## Aggregatibacter aphrophilus trxA Thioredoxin [A0A0K1N657]

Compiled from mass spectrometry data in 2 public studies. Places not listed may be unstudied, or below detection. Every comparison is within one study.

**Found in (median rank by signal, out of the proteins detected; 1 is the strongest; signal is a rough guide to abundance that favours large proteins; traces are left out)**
• cultured cells | no. 190 of 1600 (1 study)

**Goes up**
• immortalized human gingival keratinocyte HGEK-16 cells | HK83 Δhcp vs wild-type HK83, both with A. actinomycetemcomitans JP2 | 2.8x (n=6)
• immortalized human gingival keratinocyte HGEK-16 cells | HK83 Δtle5 Δglh vs wild-type HK83, both with A. actinomycetemcomitans JP2 | 2.8x (n=6)